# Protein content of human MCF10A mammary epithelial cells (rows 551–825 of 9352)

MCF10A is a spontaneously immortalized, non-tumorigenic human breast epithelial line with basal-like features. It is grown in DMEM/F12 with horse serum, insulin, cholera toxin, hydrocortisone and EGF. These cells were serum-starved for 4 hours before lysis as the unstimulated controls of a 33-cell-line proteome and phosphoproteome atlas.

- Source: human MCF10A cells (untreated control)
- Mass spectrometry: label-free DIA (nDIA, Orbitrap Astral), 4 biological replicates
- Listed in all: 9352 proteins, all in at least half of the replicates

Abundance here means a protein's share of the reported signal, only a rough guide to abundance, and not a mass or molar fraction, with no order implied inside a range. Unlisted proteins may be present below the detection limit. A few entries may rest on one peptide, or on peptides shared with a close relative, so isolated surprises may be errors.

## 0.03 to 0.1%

| Gene | Protein id | Name |
| --- | --- | --- |
| ACAA2 | P42765 | 3-ketoacyl-CoA thiolase, mitochondrial |
| ARPC3 | O15145 | Actin-related protein 2/3 complex subunit 3 |
| DYNC1H1 | Q14204 | Cytoplasmic dynein 1 heavy chain 1 |
| EIF2S1 | P05198 | Eukaryotic translation initiation factor 2 subunit 1 |
| EIF3A | Q14152 | Eukaryotic translation initiation factor 3 subunit A |
| EPRS1 | P07814 | Bifunctional glutamate/proline--tRNA ligase |
| FUBP1 | Q96AE4 | Far upstream element-binding protein 1 |
| GPX1 | P07203 | Glutathione peroxidase 1 |
| H1-2 | P16403 | Histone H1.2 |
| MARS1 | P56192 | Methionine--tRNA ligase, cytoplasmic |
| MAT2B | Q9NZL9 | Methionine adenosyltransferase 2 subunit beta |
| MRPS27 | Q92552 | Small ribosomal subunit protein mS27 |
| MYOF | Q9NZM1 | Myoferlin |
| NAP1L4 | Q99733 | Nucleosome assembly protein 1-like 4 |
| PAFAH1B2 | P68402 | Platelet-activating factor acetylhydrolase IB subunit alpha2 |
| PFN2 | P35080 | Profilin-2 |
| PSMA2 | P25787 | Proteasome subunit alpha type-2 |
| PSMB1 | P20618 | Proteasome subunit beta type-1 |
| PSMC1 | P62191 | 26S proteasome regulatory subunit 4 |
| PSMC5 | P62195 | 26S proteasome regulatory subunit 8 |
| PSMD3 | O43242 | 26S proteasome non-ATPase regulatory subunit 3 |
| PSMD7 | P51665 | 26S proteasome non-ATPase regulatory subunit 7 |
| RHOA | P61586 | Transforming protein RhoA |
| RPN2 | P04844 | Dolichyl-diphosphooligosaccharide--protein glycosyltransferase subunit 2 |
| SLC2A1 | P11166 | Solute carrier family 2, facilitated glucose transporter member 1 |
| SSR1 | P43307 | Translocon-associated protein subunit alpha |
| USP14 | P54578 | Ubiquitin carboxyl-terminal hydrolase 14 |
| YWHAH | Q04917 | 14-3-3 protein eta |

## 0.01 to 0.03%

| Symbol | Accession | Description |
| --- | --- | --- |
| ACADM | P11310 | Medium-chain specific acyl-CoA dehydrogenase, mitochondrial |
| ACADVL | P49748 | Very long-chain specific acyl-CoA dehydrogenase, mitochondrial |
| ACO2 | Q99798 | Aconitate hydratase, mitochondrial |
| ACOT13 | Q9NPJ3 | Acyl-coenzyme A thioesterase 13 |
| ACOT7 | O00154 | Cytosolic acyl coenzyme A thioester hydrolase |
| ACSL3 | O95573 | Fatty acid CoA ligase Acsl3 |
| ADK | P55263 | Adenosine kinase |
| ADSS2 | P30520 | Adenylosuccinate synthetase isozyme 2 |
| AHSA1 | O95433 | Activator of 90 kDa heat shock protein ATPase homolog 1 |
| AIMP1 | Q12904 | Aminoacyl tRNA synthase complex-interacting multifunctional protein 1 |
| AIMP2 | Q13155 | Aminoacyl tRNA synthase complex-interacting multifunctional protein 2 |
| AK2 | P54819 | Adenylate kinase 2, mitochondrial |
| AK3 | Q9UIJ7 | GTP:AMP phosphotransferase AK3, mitochondrial |
| AKR1C1 | Q04828 | Aldo-keto reductase family 1 member C1 |
| ALDH3A2 | P51648 | Aldehyde dehydrogenase family 3 member A2 |
| ALDH9A1 | P49189 | 4-trimethylaminobutyraldehyde dehydrogenase |
| ALYREF | Q86V81 | THO complex subunit 4 |
| ANPEP | P15144 | Aminopeptidase N |
| ANXA4 | P09525 | Annexin A4 |
| APMAP | Q9HDC9 | Adipocyte plasma membrane-associated protein |
| ARCN1 | P48444 | Coatomer subunit delta |
| ARPC5L | Q9BPX5 | Actin-related protein 2/3 complex subunit 5-like protein |
| ATAD3A | Q9NVI7 | ATPase family AAA domain-containing protein 3A |
| BCLAF1 | Q9NYF8 | Bcl-2-associated transcription factor 1 |
| BTF3 | P20290 | Transcription factor BTF3 |
| BZW1 | Q7L1Q6 | eIF5-mimic protein 2 |
| CA2 | P00918 | Carbonic anhydrase 2 |
| CALD1 | Q05682 | Caldesmon |
| CAND2 | O75155 | Cullin-associated NEDD8-dissociated protein 2 |
| CAPNS1 | P04632 | Calpain small subunit 1 |
| CAPRIN1 | Q14444 | Caprin-1 |
| CAV1 | Q03135 | Caveolin-1 |
| CBR1 | P16152 | Carbonyl reductase [NADPH] 1 |
| CBX3 | Q13185 | Chromobox protein homolog 3 |
| CD44 | P16070 | CD44 antigen |
| CDC37 | Q16543 | Hsp90 co-chaperone Cdc37 |
| CIRBP | Q14011 | Cold-inducible RNA-binding protein |
| CMPK1 | P30085 | UMP-CMP kinase |
| CNDP2 | Q96KP4 | Cytosolic non-specific dipeptidase |
| COPB1 | P53618 | Coatomer subunit beta |
| COPE | O14579 | Coatomer subunit epsilon |
| CORO1B | Q9BR76 | Coronin-1B |
| CORO1C | Q9ULV4 | Coronin-1C |
| COX5A | P20674 | Cytochrome c oxidase subunit 5A, mitochondrial |
| COX6C | P09669 | Cytochrome c oxidase subunit 6C |
| CPNE1 | Q99829 | Copine-1 |
| CPNE3 | O75131 | Copine-3 |
| CSRP1 | P21291 | Cysteine and glycine-rich protein 1 |
| CTBP2 | P56545 | C-terminal-binding protein 2 |
| CTNNB1 | P35222 | Catenin beta-1 |
| CTNND1 | O60716 | Catenin delta-1 |
| CTSB | P07858 | Cathepsin B |
| CTTN | Q14247 | Src substrate cortactin |
| CYB5B | O43169 | Cytochrome b5 type B |
| CYB5R1 | Q9UHQ9 | NADH-cytochrome b5 reductase 1 |
| CYC1 | P08574 | Cytochrome c1, heme protein, mitochondrial |
| CYFIP1 | Q7L576 | Cytoplasmic FMR1-interacting protein 1 |
| CYRIB | Q9NUQ9 | CYFIP-related Rac1 interactor B |
| DAD1 | P61803 | Dolichyl-diphosphooligosaccharide--protein glycosyltransferase subunit DAD1 |
| DDB1 | Q16531 | DNA damage-binding protein 1 |
| DDX1 | Q92499 | ATP-dependent RNA helicase DDX1 |
| DDX17 | Q92841 | Probable ATP-dependent RNA helicase DDX17 |
| DDX21 | Q9NR30 | Nucleolar RNA helicase 2 |
| DHX15 | O43143 | ATP-dependent RNA helicase DHX15 |
| DLAT | P10515 | Dihydrolipoyllysine-residue acetyltransferase component of pyruvate dehydrogenase complex, mitochondrial |
| DLD | P09622 | Dihydrolipoyl dehydrogenase, mitochondrial |
| DNA2 | P51530 | DNA replication ATP-dependent helicase/nuclease DNA2 |
| DNM1L | O00429 | Dynamin-1-like protein |
| ECH1 | Q13011 | Delta(3,5)-Delta(2,4)-dienoyl-CoA isomerase, mitochondrial |
| ECHS1 | P30084 | Enoyl-CoA hydratase, mitochondrial |
| EDF1 | O60869 | Endothelial differentiation-related factor 1 |
| EIF2S2 | P20042 | Eukaryotic translation initiation factor 2 subunit 2 |
| EIF2S3 | P41091 | Eukaryotic translation initiation factor 2 subunit 3 |
| EIF3B | P55884 | Eukaryotic translation initiation factor 3 subunit B |
| EIF3C | Q99613 | Eukaryotic translation initiation factor 3 subunit C |
| EIF3F | O00303 | Eukaryotic translation initiation factor 3 subunit F |
| EIF3I | Q13347 | Eukaryotic translation initiation factor 3 subunit I |
| EIF3J | O75822 | Eukaryotic translation initiation factor 3 subunit J |
| EIF4B | P23588 | Eukaryotic translation initiation factor 4B |
| EIF5 | P55010 | Eukaryotic translation initiation factor 5 |
| EIF5B | O60841 | Eukaryotic translation initiation factor 5B |
| ELAVL1 | Q15717 | ELAV-like protein 1 |
| EPS8L2 | Q9H6S3 | Epidermal growth factor receptor kinase substrate 8-like protein 2 |
| ERO1A | Q96HE7 | ERO1-like protein alpha |
| ESYT1 | Q9BSJ8 | Extended synaptotagmin-1 |
| FBL | P22087 | rRNA 2'-O-methyltransferase fibrillarin |
| FEN1 | P39748 | Flap endonuclease 1 |
| FKBP3 | Q00688 | Peptidyl-prolyl cis-trans isomerase FKBP3 |
| FUS | P35637 | RNA-binding protein FUS |
| FXYD3 | Q14802 | FXYD domain-containing ion transport regulator 3 |
| G3BP1 | Q13283 | Ras GTPase-activating protein-binding protein 1 |
| GARS1 | P41250 | Glycine--tRNA ligase |
| GET3 | O43681 | ATPase GET3 |
| GMPS | P49915 | GMP synthase [glutamine-hydrolyzing] |
| GNG12 | Q9UBI6 | Guanine nucleotide-binding protein G(I)/G(S)/G(O) subunit gamma-12 |
| GPD2 | P43304 | Glycerol-3-phosphate dehydrogenase, mitochondrial |
| GRHPR | Q9UBQ7 | Glyoxylate reductase/hydroxypyruvate reductase |
| GSPT1 | P15170 | Eukaryotic peptide chain release factor GTP-binding subunit ERF3A |
| GTF2I | P78347 | General transcription factor II-I |
| HADH | Q16836 | Hydroxyacyl-coenzyme A dehydrogenase, mitochondrial |
| HIBADH | P31937 | 3-hydroxyisobutyrate dehydrogenase, mitochondrial |
| HINT1 | P49773 | Adenosine 5'-monophosphoramidase HINT1 |
| HK1 | P19367 | Hexokinase-1 |
| HNRNPF | P52597 | Heterogeneous nuclear ribonucleoprotein F |
| HPRT1 | P00492 | Hypoxanthine-guanine phosphoribosyltransferase |
| HSD17B12 | Q53GQ0 | Very-long-chain 3-oxoacyl-CoA reductase |
| HSD17B4 | P51659 | Peroxisomal multifunctional enzyme type 2 |
| HSPA4L | O95757 | Heat shock 70 kDa protein 4L |
| IARS2 | Q9NSE4 | Isoleucine--tRNA ligase, mitochondrial |
| IDH2 | P48735 | Isocitrate dehydrogenase [NADP], mitochondrial |
| IDI1 | Q13907 | Isopentenyl-diphosphate Delta-isomerase 1 |
| IL18 | Q14116 | Interleukin-18 |
| IMPDH2 | P12268 | Inosine-5'-monophosphate dehydrogenase 2 |
| IPO7 | O95373 | Importin-7 |
| JPT1 | Q9UK76 | Jupiter microtubule associated homolog 1 |
| JPT2 | Q9H910 | Jupiter microtubule associated homolog 2 |
| KARS1 | Q15046 | Lysine--tRNA ligase |
| KHDRBS1 | Q07666 | KH domain-containing, RNA-binding, signal transduction-associated protein 1 |
| KIF5B | P33176 | Kinesin-1 heavy chain |
| KRT17 | Q04695 | Keratin, type I cytoskeletal 17 |
| KRT81 | Q14533 | Keratin, type II cuticular Hb1 |
| LAMP1 | P11279 | Lysosome-associated membrane glycoprotein 1 |
| LAP3 | P28838 | Cytosol aminopeptidase |
| LARS1 | Q9P2J5 | Leucine--tRNA ligase, cytoplasmic |
| LMNB2 | Q03252 | Lamin-B2 |
| LSM2 | Q9Y333 | U6 snRNA-associated Sm-like protein LSm2 |
| LSM3 | P62310 | U6 snRNA-associated Sm-like protein LSm3 |
| LYPLA1 | O75608 | Acyl-protein thioesterase 1 |
| MAGOHB | Q96A72 | Protein mago nashi homolog 2 |
| MARCKS | P29966 | Myristoylated alanine-rich C-kinase substrate |
| MGST1 | P10620 | Microsomal glutathione S-transferase 1 |
| MRPL12 | P52815 | Large ribosomal subunit protein bL12m |
| MRPL22 | Q9NWU5 | Large ribosomal subunit protein uL22m |
| MTPN | P58546 | Myotrophin |
| MX1 | P20591 | Interferon-induced GTP-binding protein Mx1 |
| MYDGF | Q969H8 | Myeloid-derived growth factor |
| MYL12B/MYL12A | O14950 | Myosin regulatory light chain 12B |
| MYO1B | O43795 | Unconventional myosin-Ib |
| NANS | Q9NR45 | N-acetylneuraminate-9-phosphate synthase |
| NDUFA2 | O43678 | NADH dehydrogenase [ubiquinone] 1 alpha subcomplex subunit 2 |
| NDUFA4 | O00483 | Cytochrome c oxidase subunit NDUFA4 |
| NDUFS1 | P28331 | NADH-ubiquinone oxidoreductase 75 kDa subunit, mitochondrial |
| NEDD8 | Q15843 | Ubiquitin-like protein NEDD8 |
| NHERF1 | O14745 | Na(+)/H(+) exchange regulatory cofactor NHE-RF1 |
| NIBAN2 | Q96TA1 | Protein Niban 2 |
| NNMT | P40261 | Nicotinamide N-methyltransferase |
| NSDHL | Q15738 | Sterol-4-alpha-carboxylate 3-dehydrogenase, decarboxylating |
| NUDC | Q9Y266 | Nuclear migration protein nudC |
| NUDT5 | Q9UKK9 | ADP-sugar pyrophosphatase |
| NUTF2 | P61970 | Nuclear transport factor 2 |
| OXSR1 | O95747 | Serine/threonine-protein kinase OSR1 |
| PCMT1 | P22061 | Protein-L-isoaspartate(D-aspartate) O-methyltransferase |
| PDAP1 | Q13442 | 28 kDa heat- and acid-stable phosphoprotein |
| PDCD5 | O14737 | Programmed cell death protein 5 |
| PDCD6 | O75340 | Programmed cell death protein 6 |
| PDCD6IP | Q8WUM4 | Programmed cell death 6-interacting protein |
| PDLIM1 | O00151 | PDZ and LIM domain protein 1 |
| PFDN2 | Q9UHV9 | Prefoldin subunit 2 |
| PLP2 | Q04941 | Proteolipid protein 2 |
| PPP2CA | P67775 | Serine/threonine-protein phosphatase 2A catalytic subunit alpha isoform |
| PSCA | O43653 | Prostate stem cell antigen |
| PSMB3 | P49720 | Proteasome subunit beta type-3 |
| PSMB7 | Q99436 | Proteasome subunit beta type-7 |
| PSMC2 | P35998 | 26S proteasome regulatory subunit 7 |
| PSMC3 | P17980 | 26S proteasome regulatory subunit 6A |
| PSMC4 | P43686 | 26S proteasome regulatory subunit 6B |
| PSMD1 | Q99460 | 26S proteasome non-ATPase regulatory subunit 1 |
| PSMD11 | O00231 | 26S proteasome non-ATPase regulatory subunit 11 |
| PSMD14 | O00487 | 26S proteasome non-ATPase regulatory subunit 14 |
| PSMD2 | Q13200 | 26S proteasome non-ATPase regulatory subunit 2 |
| PSMD9 | O00233 | 26S proteasome non-ATPase regulatory subunit 9 |
| PSME3 | P61289 | Proteasome activator complex subunit 3 |
| PTMS | P20962 | Parathymosin |
| PTPA | Q15257 | Serine/threonine-protein phosphatase 2A activator |
| RAB10 | P61026 | Ras-related protein Rab-10 |
| RAB1A | P62820 | Ras-related protein Rab-1A |
| RAB2A | P61019 | Ras-related protein Rab-2A |
| RAD23A | P54725 | UV excision repair protein RAD23 homolog A |
| RCC2 | Q9P258 | Protein RCC2 |
| RCN1 | Q15293 | Reticulocalbin-1 |
| RPL32 | P62910 | Large ribosomal subunit protein eL32 |
| RPL36AL | Q969Q0 | Ribosomal protein eL42-like |
| RPL39/RPL39P5 | P62891 | Large ribosomal subunit protein eL39 |
| RPS15 | P62841 | Small ribosomal subunit protein uS19 |
| RPS27 | P42677 | Small ribosomal subunit protein eS27 |
| RTCB | Q9Y3I0 | RNA-splicing ligase RtcB homolog |
| S100A8 | P05109 | Protein S100-A8 |
| SAFB2 | Q14151 | Scaffold attachment factor B2 |
| SDC1 | P18827 | Syndecan-1 |
| SDHA | P31040 | Succinate dehydrogenase [ubiquinone] flavoprotein subunit, mitochondrial |
| SDHB | P21912 | Succinate dehydrogenase [ubiquinone] iron-sulfur subunit, mitochondrial |
| SEC31A | O94979 | Protein transport protein Sec31A |
| SEPTIN11 | Q9NVA2 | Septin-11 |
| SEPTIN2 | Q15019 | Septin-2 |
| SEPTIN7 | Q16181 | Septin-7 |
| SERPINB1 | P30740 | Leukocyte elastase inhibitor |
| SERPINB6 | P35237 | Serpin B6 |
| SF3B2 | Q13435 | Splicing factor 3B subunit 2 |
| SF3B3 | Q15393 | Splicing factor 3B subunit 3 |
| SFXN1 | Q9H9B4 | Sideroflexin-1 |
| SH3BGRL | O75368 | Adapter SH3BGRL |
| SIX5 | Q8N196 | Homeobox protein SIX5 |
| SLC1A5 | Q15758 | Neutral amino acid transporter B(0) |
| SLC25A1 | P53007 | Tricarboxylate transport protein, mitochondrial |
| SLC25A11 | Q02978 | Mitochondrial 2-oxoglutarate/malate carrier protein |
| SNRNP70 | P08621 | U1 small nuclear ribonucleoprotein 70 kDa |
| SNRPA1 | P09661 | U2 small nuclear ribonucleoprotein A' |
| SORD | Q00796 | Sorbitol dehydrogenase |
| SPTAN1 | Q13813 | Spectrin alpha chain, non-erythrocytic 1 |
| SRRM2 | Q9UQ35 | Serine/arginine repetitive matrix protein 2 |
| SRSF2 | Q01130 | Serine/arginine-rich splicing factor 2 |
| STRAP | Q9Y3F4 | Serine-threonine kinase receptor-associated protein |
| STT3A | P46977 | Dolichyl-diphosphooligosaccharide--protein glycosyltransferase subunit STT3A |
| SYNGR2 | O43760 | Synaptogyrin-2 |
| SYPL1 | Q16563 | Synaptophysin-like protein 1 |
| TARDBP | Q13148 | TAR DNA-binding protein 43 |
| TARS1 | P26639 | Threonine--tRNA ligase 1, cytoplasmic |
| TARS3 | A2RTX5 | Threonine--tRNA ligase 2, cytoplasmic |
| TBCA | O75347 | Tubulin-specific chaperone A |
| TECR | Q9NZ01 | Very-long-chain enoyl-CoA reductase |
| TGM2 | P21980 | Protein-glutamine gamma-glutamyltransferase 2 |
| THRAP3 | Q9Y2W1 | Thyroid hormone receptor-associated protein 3 |
| TLN1 | Q9Y490 | Talin-1 |
| TMED10 | P49755 | Transmembrane emp24 domain-containing protein 10 |
| TMEM167A | Q8TBQ9 | Protein kish-A |
| TMX1 | Q9H3N1 | Thioredoxin-related transmembrane protein 1 |
| TOP1 | P11387 | DNA topoisomerase 1 |
| TP53I3 | Q53FA7 | Quinone oxidoreductase PIG3 |
| TPD52 | P55327 | Tumor protein D52 |
| TPT1 | P13693 | Translationally-controlled tumor protein |
| TRA2B | P62995 | Transformer-2 protein homolog beta |
| TRIM28 | Q13263 | Transcription intermediary factor 1-beta |
| TRIM29 | Q14134 | Tripartite motif-containing protein 29 |
| TSN | Q15631 | Translin |
| TXNL1 | O43396 | Thioredoxin-like protein 1 |
| UBE2I | P63279 | SUMO-conjugating enzyme UBC9 |
| UBE2K | P61086 | Ubiquitin-conjugating enzyme E2 K |
| UBE2L3 | P68036 | Ubiquitin-conjugating enzyme E2 L3 |
| UBE2N | P61088 | Ubiquitin-conjugating enzyme E2 N |
| USP5 | P45974 | Ubiquitin carboxyl-terminal hydrolase 5 |
| VAT1 | Q99536 | Synaptic vesicle membrane protein VAT-1 homolog |
| VPS35 | Q96QK1 | Vacuolar protein sorting-associated protein 35 |
| VPS4B | O75351 | Vacuolar protein sorting-associated protein 4B |
| WARS1 | P23381 | Tryptophan--tRNA ligase, cytoplasmic |
| YARS1 | P54577 | Tyrosine--tRNA ligase, cytoplasmic |
| YBX3 | P16989 | Y-box-binding protein 3 |
| ZNF207 | O43670 | BUB3-interacting and GLEBS motif-containing protein ZNF207 |